Dcbld2 (Discoidin, CUB and LCCL domain-containing protein 2) in Rattus norvegicus

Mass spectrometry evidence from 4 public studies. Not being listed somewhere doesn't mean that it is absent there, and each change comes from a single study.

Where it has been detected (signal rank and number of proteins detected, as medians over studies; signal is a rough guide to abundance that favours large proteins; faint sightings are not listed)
- atrial cardiomyocytes; no. 2100 of 4400 (1 study)
- cardiomyocytes; no. 3200 of 5500 (1 study)
- heart; no. 4300 of 6700 (1 study)

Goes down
- 1 day of differentiation vs undifferentiated myoblasts — membrane-enriched fraction of rat L6 myoblast cell line differentiated into myotubes — 1.3x (n=3)
- 3 days of differentiation vs undifferentiated myoblasts — membrane-enriched fraction of rat L6 myoblast cell line differentiated into myotubes — 1.9x (n=3)
- 7-day myotubes vs undifferentiated myoblasts — membrane-enriched fraction of rat L6 myoblast cell line differentiated into myotubes — 2.8x (n=3)